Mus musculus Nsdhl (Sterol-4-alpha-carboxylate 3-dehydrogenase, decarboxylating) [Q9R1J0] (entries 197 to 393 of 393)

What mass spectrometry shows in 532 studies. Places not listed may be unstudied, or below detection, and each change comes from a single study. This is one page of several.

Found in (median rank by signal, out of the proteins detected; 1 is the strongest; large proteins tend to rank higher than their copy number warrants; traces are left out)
alveolar type 2 cells; #2200 of 3700 (1 study)
forebrain excitatory neurons; #2500 of 4700 (1 study)
hippocampus; #2900 of 6000 (15 studies, middle half 2200 to 3300)
spleen B cells; #2900 of 5900 (2 studies, 2700 to 3000)
spermatocytes; #3200 of 7000 (1 study)
lymph node T cells; #3200 of 7000 (1 study)
retina; #3200 of 6700 (4 studies, 2700 to 4000)
forepaw; #2300 of 3500 (1 study)
skeletal muscle; #3200 of 6500 (3 studies, 2500 to 3600)
corpus callosum; #2900 of 5100 (2 studies, 2700 to 3000)
aorta; #2800 of 4800 (1 study)
thalamus; #3800 of 8800 (1 study)
forebrain; #3500 of 7600 (1 study)
peritoneal macrophages; #3300 of 6800 (1 study)
lineage-negative bone marrow cells; #2600 of 4000 (1 study)
pluripotent stem cells; #3500 of 7000 (1 study)
prefrontal cortex; #3100 of 5600 (4 studies, 2400 to 3400)
heart; #3100 of 5500 (4 studies, 2000 to 4100)
cortical GFP-negative cells; #2900 of 4700 (1 study)
quadriceps muscle; #2900 of 4700 (2 studies, 2300 to 3500)
gastrocnemius muscle; #2900 of 4700 (2 studies, 2300 to 3600)
B cells; #3500 of 6800 (2 studies, 3300 to 3800)
blood myeloid cells; #3300 of 6000 (1 study)
striatum; #3900 of 8300 (2 studies, 3400 to 4400)
right atrium; #3200 of 5500 (1 study)
microglia; #3600 of 6700 (4 studies, 3100 to 3900)
hypothalamus; #3600 of 6700 (4 studies, 2000 to 4900)
pelvis; #3500 of 6100 (1 study)
cardiac outflow tract; #3600 of 6200 (1 study)
bone marrow monocytes; #3000 of 4200 (1 study)
neural retina; #3600 of 6200 (2 studies, 3300 to 3900)
left atrium; #3400 of 5500 (1 study)
right ventricle; #3300 of 5100 (1 study)
midbrain; #3400 of 5100 (1 study)
forearm bone; #3800 of 6400 (1 study)
LLC cells; #3500 of 5500 (1 study)
late 1-cell embryo; #3500 of 5200 (2 studies, 3200 to 3700)
femur; #3900 of 6200 (1 study)
lung fibroblasts; #4400 of 7100 (1 study)
liver sinusoidal endothelial cells; #4400 of 6500 (1 study)
mammary xenograft tumor (Homo sapiens with Mus musculus); #5700 of 8300 (1 study)

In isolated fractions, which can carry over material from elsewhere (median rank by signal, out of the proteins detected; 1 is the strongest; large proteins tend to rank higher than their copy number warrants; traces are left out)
mesothelial cells, membranes; #230 of 6000 (1 study)
cortical neuron soma, soma; #340 of 5800 (1 study)
cortical neuron neurites, neurites; #330 of 4500 (1 study)
small intestinal epithelial cells, membranes; #410 of 6400 (1 study)
gonadal white adipocytes, culture medium; #490 of 6900 (1 study)
bone marrow, membranes; #620 of 8500 (1 study)
J774 macrophages, light membranes; #400 of 3100 (1 study)
hepatic stellate cells, membranes; #490 of 3900 (1 study)
T-cell blasts, T-cell immunological synaptosomes; #460 of 3300 (1 study)
liver, mitochondria; #440 of 2700 (1 study)
kidney, integral membranes; #360 of 1700 (1 study)
C2C12 cells, cytoplasm; #780 of 6900 (1 study)
intestine, integral membranes; #470 of 1900 (1 study)
T-cell blasts, exosomes; #630 of 3100 (1 study)
intestinal organoids, mitochondria; #590 of 2700 (1 study)
lung, extracellular vesicles; #590 of 2600 (1 study)
embryonic fibroblasts, membranes; #710 of 3700 (1 study)
adipocytes, extracellular vesicles; #500 of 1800 (1 study)
primary myoblasts, cytoplasm; #750 of 3800 (1 study)
brown adipocytes, mitochondria; #710 of 3200 (1 study)
liver, membranes; #660 of 2400 (1 study)
cortical neurons, membranes; #630 of 2100 (1 study)
frontal cortex, synaptosomes; #860 of 3000 (1 study)
liver, cytoplasm; #1300 of 6600 (1 study)
pancreas, soluble fraction; #1100 of 4000 (1 study)
brown adipose tissue, mitochondria; #1100 of 4300 (1 study)
liver, nuclear extract; #1500 of 6500 (1 study)
inferior colliculus, synaptosome-enriched P2 fraction; #1400 of 4700 (1 study)
brain microvessels, microvascular fragments; #2000 of 9100 (1 study)

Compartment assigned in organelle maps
endoplasmic reticulum and golgi apparatus; E14TG2a cells
endoplasmic reticulum; cortical neurons

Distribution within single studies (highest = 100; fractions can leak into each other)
liver 100, kidney 43, brain 27
kidney 100, lung 38, thymus 26, spleen 12
BV-2 cells 100, cultured microglia 32, microglia 14
liver 100, kidney 48, brain 33
gonadal adipose tissue 100, subcutaneous white adipose tissue 97, liver 95, kidney 68, down to skeletal muscle 13
dorsal root ganglion 100, sciatic nerve 44, paw skin 30, dorsal spinal cord 28
fractions of neural stem cells: whole 100, nucleus 82, cytosol 26
fractions of 4T1 cells: motile vesicles 100, 2800 g pellet 46, blebbisomes 24, large extracellular vesicles 19, down to small extracellular vesicles 3

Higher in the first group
obese vs lean mice, ultracentrifugation-isolated AdEVs, in adipocyte-derived extracellular vesicles from epididymal white adipose tissue of male C57BL/6J mice, isolated by ultracentrifugation: 5.1x (n=4)
obese vs lean mice, SEC-isolated AdEVs, in adipocyte-derived extracellular vesicles from epididymal white adipose tissue of male C57BL/6J mice, isolated by size-exclusion chromatography: 12x (n=4)
LPS + IL-4 stimulation vs naive, in primary B cells from mouse lymph nodes, activated in culture: 7.7x (n=3)
activated vs naive, in primary B cells from mouse lymph nodes: 2.3x (n=3)
LPS and IL-4 (24 h) vs naive, in CD19+ B cells sorted from lymph nodes of adult C57BL/6 mice: 3.4x (n=3)
TLR9 ligand added vs none, in wild-type B cells stimulated with anti-IgM and anti-CD40, in splenic CD23+ B cells from mice, purified and stimulated in vitro: 1.4x (n=4)
TLR9 ligand added vs none, in Rock1 knockout B cells stimulated with anti-IgM and anti-CD40, in splenic CD23+ B cells from mice, purified and stimulated in vitro: 1.5x (n=4)
anti-CD40 (40 h) vs naive, in B cells purified from lymph nodes of adult C57BL/6 mice: 1.8x (n=3)
anti-CD40 + IL-4 (40 h) vs naive, in B cells purified from lymph nodes of adult C57BL/6 mice: 4.6x (n=3)
anti-IgM (40 h) vs naive, in B cells purified from lymph nodes of adult C57BL/6 mice: 2.5x (n=3)
anti-IgM + anti-CD40 (40 h) vs naive, in B cells purified from lymph nodes of adult C57BL/6 mice: 3.7x (n=3); this study has 2 more such comparisons
methyl beta-cyclodextrin (24 h) vs vehicle, in membrane fraction of bone marrow cells from INR leukemic mice cultured ex vivo: 2x (n=3)
Lamp2a knockout vs wild type, in cortex and hippocampus of mouse brain: quantified only in L2A knockout (n=3)
24 h starvation vs untreated, in cultured Kras-driven mouse cancer cells (PMXS vector control line): 1.5x (n=3)
CD3/CD28 stimulation for 48 h vs not stimulated, Foxk1 knockout, in CD8+ T cells from wild-type mice: 2.4x (n=4)
wild-type C. rodentium-attached cells (6 dpi) vs uninfected, in EpCAM+ colonic epithelial cells sorted from distal colon of C57BL/6 mice: 1.6x (n=3)
CRM12 C. rodentium-attached cells (6 dpi) vs uninfected, in EpCAM+ colonic epithelial cells sorted from distal colon of C57BL/6 mice: 1.5x (n=3)
72 h vs 0 h, in mouse embryonic stem cell-derived gastruloids: 1.6x (n=3)
96 h vs 0 h, in mouse embryonic stem cell-derived gastruloids: 2.2x (n=3)
120 h vs 0 h, in mouse embryonic stem cell-derived gastruloids: 2.3x (n=3)
cardiac-specific Cox10 knockout vs wild type, in heart of young mice: 1.4x (n=5)
day 4 neutrophils vs day 0 progenitors, control cells, in neutrophils differentiated from mouse Hoxb8 cells for 4 days vs mouse Hoxb8 cell-derived progenitors, before differentiation: 1.7x (n=3)
high-fat diet-induced obesity vs chow-fed control, in inguinal white adipose tissue of adult male C57BL/6J mice: 2x (n=5)
DEN-induced tumor vs saline-treated liver, in mitochondria isolated from liver of adult C3H/HeJ mice: 1.9x (n=8)
DEN-induced tumor vs nontumor tissue of DEN-treated mice, in mitochondria isolated from liver of adult C3H/HeJ mice: 8.5x (n=9)
Apc/Smad4 intestinal cancer cachexia vs wild-type littermates, males, in liver of C57BL/6N-background mice: 2.2x (n=2)
SEKI melanoma xenograft cachexia vs tumour-free controls, females, in liver of BALB/c nude mice: 1.9x (n=2)
SEKI melanoma xenograft cachexia vs tumour-free controls, males, in liver of BALB/c nude mice: 1.6x (n=2)
IMT vs vehicle, both on a high-fat diet, in ultrapure mitochondria isolated from liver of adult male C57BL/6N mice on a high-fat diet: 2.4x (n=3)
4 weeks vs 1 week of age, in liver of C57BL/6J mice: 1.7x (n=10)
hepatocyte Tsc1 knockout with RagA GTP vs wild type, in livers of adult female mice after 24 h fasting: 1.5x (n=4)
lanifibranor (30 mg/kg, 21 days) vs vehicle, in liver of female Lal-/- (lysosomal acid lipase-deficient) mice: 2.4x (n=4)
polypharmacy vs untreated control, in liver of aged male C57BL/6J mice: 2.1x (n=8)
old (24 months) vs young (3 months), in whole lung of C57BL/6 mice: quantified only in old (n=4)
450 mOsm/l medium vs 350 mOsm/l control, both at 37 °C, in quiescent primary lung fibroblasts from mice, grown to confluence in culture: 1.3x (n=2)
IL-4 and IL-33 vs untreated, in cultured primary mouse mast cells: 1.6x (n=4)
IgE, IL-4 and IL-33 vs untreated, in cultured primary mouse mast cells: 1.8x (n=4)
osmotic stress (sucrose 450 mosm/L, 24 h) vs control medium, both mock transfected, in mouse embryonic fibroblast (MEF) cells: 1.9x (n=5)
osmotic stress (sucrose 450 mosm/L, 24 h) vs control medium, both Bpgm knockdown, in mouse embryonic fibroblast (MEF) cells: 2.1x (n=5)
4F mini-oocytes (day 21) vs in vivo fully grown oocytes, in oocyte-like cells (mini-oocytes) induced in culture from mouse embryonic stem cells vs fully grown oocytes collected from ovaries of mice: 3.6x (n=3)
8F mini-oocytes (day 21) vs in vivo fully grown oocytes, in oocyte-like cells (mini-oocytes) induced in culture from mouse embryonic stem cells vs fully grown oocytes collected from ovaries of mice: 3x (n=3)
beta-cell Vps41 knockout vs floxed control, in pancreatic islets of female mice: 2.4x (n=3)
ERK inhibitor (24 h) vs DMSO, in primary myoblasts isolated from mouse gastrocnemius muscle and expanded in culture: 3.2x (n=3)
Pkp2 conditional knockout vs control, in right ventricle of mice: 1.5x (n=5)
round spermatids vs late diplotene spermatocytes, in sorted male germ cells from mouse testis: 2x (n=3)
fluvastatin pre-treatment vs none, both LPS + IL-4 in normal medium, in splenic B cells from adult C57BL/6J mice: 2.1x (n=4)
fluvastatin pre-treatment vs none, both LPS + IL-4 in cholesterol-free medium, in splenic B cells from adult C57BL/6J mice: 1.7x (n=4)
cholesterol-free vs normal medium, both LPS + IL-4, in splenic B cells from adult C57BL/6J mice: 1.6x (n=4)
cold (5 °C) vs thermoneutral (30 °C), 3 weeks, in subcutaneous white adipose tissue of male C57BL/6J mice: 2x (n=5)

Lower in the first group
Lactobacillus reuteri lysate vs untreated, day 8 of differentiation, in 3T3-L1 adipocytes differentiated in culture: 2.9x (n=4)
Eif4a1 knockout vs wild type, in splenic B cells from Cd23-cre mice activated for 24 h on CD40L-expressing feeder cells with IL-4: 2.1x (n=3)
4 weeks vs 1 week of age, in brain of C57BL/6J mice: 2.4x (n=9)
high-fat diet vs normal chow diet, in interscapular brown adipose tissue of mice: 2x (n=4)
Emc3 knockout vs floxed control, in brown adipose tissue of mice: 2.9x (n=3)
Tmed10 knockout vs non-targeting control sgRNA, in anti-CD3-activated CD8 T cells from spleens of OT-I/Cas9 mice, expanded in culture: 1.5x (n=6)
Beng50 vs untreated, wild-type cells, in cultured mouse cells with wild-type ZNG1: 1.8x (n=4)
ZNG1 mutant vs wild type, both with Beng50, in cultured mouse cells with mutant ZNG1 vs cultured mouse cells with wild-type ZNG1: 2.1x (n=4)
Usp30 knockout vs wild type, IL-2 maintained, in in vitro activated cytotoxic T lymphocytes from mouse, maintained in IL-2: 1.5x (n=4)
day 3 vs day 0 of reprogramming, CYLD-deficient, in mouse embryonic fibroblasts and early iPSC colonies during reprogramming with Yamanaka factors: 1.6x (n=3)
CLPP siRNA vs non-targeting control siRNA, in mouse embryonic fibroblasts: 1.9x (n=4)
1.5 mM IMT (48 h) vs untreated control, in mouse embryonic fibroblasts: 1.5x (n=4)
serum/LIF steady state vs 2iL ground state, in mouse E14Tg2a embryonic stem cells: 1.9x (n=3)
2iL to serum/LIF for 1 day vs 2iL, in mouse E14Tg2a embryonic stem cells: 2.1x (n=3)
2iL to serum/LIF for 3 days vs 2iL, in mouse E14Tg2a embryonic stem cells: 2.1x (n=3)
2iL to serum/LIF for 7 days vs 2iL, in mouse E14Tg2a embryonic stem cells: 1.5x (n=3)
XO vs XX wild type, in female 1.8 XX mouse embryonic stem cells: 2x (n=6)
8 weeks high-fat diet vs 8 weeks regular chow, in epididymal visceral white adipose tissue of mice: 2.2x (n=5)
4 weeks high-fat diet then 4 weeks chow vs 8 weeks regular chow, in epididymal visceral white adipose tissue of mice: 2.9x (n=5)
Elp3 knockout vs control, both with 50 nM rapamycin, in mouse EPP2 pancreatic cancer cells with doxycycline-induced Cas9: 1.6x (n=5)
medium from Atg7 knockout adipocytes vs medium from wild type adipocytes, both on high-fat diet, in medium conditioned for 24 h by gonadal white adipose tissue adipocytes from high-fat-diet-fed mice: 2.6x (n=4)
unilateral ureteral obstruction vs sham operation, in kidney of adult mice: 4.8x (n=5)
Slc33a1 knockout with empty vector vs Slc33a1 cDNA add-back, in Slc33a1 knockout KPK mouse lung cancer cells: 1.4x (n=3)
CDAHFD vs regular chow, in liver of mice: 1.5x (n=6)
2% cholesterol vs none, both Coasy ASO on CDAHFD, in liver of mice: 5.6x (n=6)
advanced NASH (fibrotic) vs normal, in liver of mice: 3.5x (n=8)
high-fat diet vs regular chow diet, 3 months, in liver of Ldlr-deficient mice: 3.5x (n=6)
high-fat diet vs regular chow diet, 6 months, in liver of Ldlr-deficient mice: 6.7x (n=6)
long-acting glucagon analogue vs vehicle, chow diet, in liver of mice: 5x (n=4)
high-fat diet vs normal chow diet, in liver of mice: 2.3x (n=8)
tirapazamine-resistant subline (kept in 5 µM tirapazamine) vs parental line, in mouse MH22a hepatoma cells: 1.5x (n=3)
obese-mouse adipocyte EVs (ultracentrifugation) vs vehicle, in SILAC heavy-labelled mouse MIN6 insulinoma cells: 1.9x (n=4)
Mettl9 knockout vs wild type, in neural stem cells differentiated in culture from mouse E14 embryonic stem cells: 1.5x (n=3)
10% vs 1% fetal calf serum (48 h), in mouse NIH 3T3 fibroblasts: 1.8x (n=3)
valinomycin vs vehicle, in mouse NIH-3T3 fibroblasts: quantified only in DMSO control (n=3)
cycloheximide vs control, in mouse NIH/3T3 fibroblasts: 4x (n=4)
24 h 2D culture of primary hepatocytes vs whole liver, in primary hepatocytes isolated from liver of adult male C57BL/6NTac mice and 2D-cultured vs liver of adult male C57BL/6NTac mice: 3.1x (n=8)
14-week-old vs 4-week-old females, in sciatic nerve of C57BL/6J mice: 3.8x (n=3)
spared nerve injury vs sham surgery, 14 days after, in sciatic nerve of 4-week-old male mice: 1.7x (n=6)
corneal abrasion (18 h) vs basal, in Pax6+/+ mice, in tears of adult female mice: 2x (n=5)

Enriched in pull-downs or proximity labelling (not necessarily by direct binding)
β17-mCherry pull-down vs mCherry alone, in anti-mCherry immunoprecipitates from lentivirally transduced primary cortical neurons of mouse embryos cultured in vitro: 2x (n=4)
B2 SINE 5' fragment RNA pull-down vs biotin-only pull-down, in sciatic nerve axoplasm of mice, pulled down with biotinylated RNA: 3.1x (n=3)
B2 SINE 3' fragment RNA pull-down vs biotin-only pull-down, in sciatic nerve axoplasm of mice, pulled down with biotinylated RNA: 2.9x (n=3)

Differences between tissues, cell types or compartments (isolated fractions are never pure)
MoVes vs small EVs, in extracellular vesicles from mouse 4T1 breast cancer cells: 43x higher (n=3)
MoVes vs large EVs, in extracellular vesicles from mouse 4T1 breast cancer cells: 4.4x higher (n=3)
isolated brain endothelial cells vs full brain tissue, in Mus musculus: 1.7x higher (n=4)
dorsal spinal cord vs dorsal root ganglia, in Mus musculus: 3.5x lower (n=6)
BFP-positive vs reporter-negative cells, in FACS-sorted cells from mouse embryonic stem cell-derived gastruloids: 1.9x lower (n=3)
villi vs crypts, both pair-fed, in Mus musculus: 1.8x higher (n=7)
kidney vs brain, in Mus musculus: 1.5x higher (n=2)
kidney vs brain, in Mus musculus: 1.4x higher (n=2)
kidney vs liver, ZT4, in Mus musculus nuclear extract: 3.9x lower (n=3)
kidney vs liver, ZT7, in Mus musculus nuclear extract: 2.9x lower (n=3)
Lgr5-high cells vs Lgr5-low cells, in Mus musculus: 1.5x lower (n=12)
liver vs brain, in Mus musculus: 3.7x higher (n=2)
liver vs brain, in Mus musculus: 3x higher (n=2)
lung vs kidney, in Mus musculus: 2.9x lower (n=3)
lung vs liver, ZT7, in Mus musculus nuclear extract: 2.8x lower (n=3)
lung vs liver, ZT10, in Mus musculus nuclear extract: 4.1x lower (n=3)
nucleus vs cytosol, in mouse neural stem cells: 2.8x higher (n=4)
pDC vs cDC2, in Mus musculus: 1.7x higher (n=4)
epithelial cell-enriched fraction vs whole jejunum tissue, in Mus musculus: 2.1x higher (n=9)
TIS vs parental cell lysate, in Mus musculus T-cell blasts: 8.4x higher (n=3)
exosomes vs parental cell lysate, in Mus musculus T-cell blasts: 6.7x higher (n=3)
exosomes vs parental cell lysate, in Mus musculus T-cell blasts: 40x higher (n=3)
thymus vs spleen, in Mus musculus: 1.7x higher (n=3)

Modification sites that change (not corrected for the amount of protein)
S95 phosphorylation (Q9R1J0): JAK2 V617F vs wild-type JAK2, both untreated, in mouse Ba/F3 pro-B cells expressing JAK2: 1.6x higher (n=4)
S95 phosphorylation (Q9R1J0): EPO vs untreated, wild-type JAK2, in mouse Ba/F3 pro-B cells expressing JAK2: 1.8x lower (n=4)